LOC543120, Actin, Triticum aestivum

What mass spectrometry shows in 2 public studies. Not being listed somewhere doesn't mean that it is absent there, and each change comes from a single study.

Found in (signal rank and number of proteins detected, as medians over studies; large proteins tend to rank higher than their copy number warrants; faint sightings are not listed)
root; #24 of 6100 (1 study)
leaf; #1500 of 4100 (1 study)

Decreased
drought (20% PEG-6000, 8 days) vs control [leaves of hydroponically grown wheat seedlings (cultivar Leningradskaya 6)]: 1.4-fold (n=3)